**Altronate dehydratase (uxaA) in Escherichia coli**

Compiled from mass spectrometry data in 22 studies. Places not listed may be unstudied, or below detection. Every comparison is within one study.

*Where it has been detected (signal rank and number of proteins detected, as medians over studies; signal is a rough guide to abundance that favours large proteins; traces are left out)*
cultured cells | #1200 of 2300 (15 studies, middle half 1100 to 1500)
biofilm | #1600 of 2400 (1 study)
cultured cells (Escherichia coli with Escherichia virus T7) | #1800 of 2700 (1 study)

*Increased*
Escherichia coli K-12 MG1655 cells grown in Gutnick minimal medium and nitrogen-starved for 24 h; hfq deletion vs wild type: 2.2x (n=3)

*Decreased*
Escherichia coli W3110 Δrha cells carrying a rhamnose-inducible expression vector, grown in LB; periplasmic hGH production (Hbp signal peptide) vs empty vector: 1.8x (n=3)
Escherichia coli W3110 Δrha cells carrying a rhamnose-inducible expression vector, grown in LB; periplasmic hGH production (PhoA signal peptide) vs empty vector: quantified only in empty vector (n=3)
Escherichia coli ATCC 25922 grown to early stationary phase in Mueller-Hinton broth; nitroxoline-resistant mutant M1 vs wild type: 2.1x (n=4)
Escherichia coli ATCC 25922 grown to early stationary phase in Mueller-Hinton broth; nitroxoline-resistant mutant M10 vs wild type: 1.7x (n=4)
Escherichia coli K-12 MG1655 cultures; lon E240K suppressor vs rnpA49 parent, both at 30 C: 1.9x (n=2)
Escherichia coli K-12 MG1655 cultures; lon E240K suppressor vs rnpA49 parent, both at 40 C: 1.5x (n=2)
Escherichia coli K-12 MG1655 cultures; 5x rnpA49 amplification vs rnpA49 parent, both at 30 C: 1.9x (n=2)
Escherichia coli K-12 MG1655 cultures; 5x rnpA49 amplification vs rnpA49 parent, both at 40 C: 1.6x (n=2)
Escherichia coli BW25113 cells grown anaerobically in LB with nitrate; tusA deletion vs wild type: 1.5x (n=3)
soluble fraction of E. coli delta metC cells grown in minimal medium to stationary phase; Resc4 expression vs natural metC expression: quantified only in metC soluble (n=3)

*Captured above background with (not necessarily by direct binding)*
pull-downs from Escherichia coli MG1655 lysate with His-tag immobilized DXPS; DXPS pull-down vs blank control: 2.4x (n=3, technical repeats)